## EIF2AK4 Eukaryotic translation initiation factor 2 alpha kinase 4 in Chlorocebus sabaeus

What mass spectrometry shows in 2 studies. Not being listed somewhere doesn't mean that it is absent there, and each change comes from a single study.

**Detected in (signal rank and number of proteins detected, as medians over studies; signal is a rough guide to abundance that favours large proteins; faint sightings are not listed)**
• Vero E6 cells [#1800 of 4000 (1 study)]
• Vero E6 cells (Chlorocebus sabaeus with Severe acute respiratory syndrome coronavirus 2) [#2000 of 4300 (1 study)]
• COS-7 cells [#5300 of 7900 (1 study)]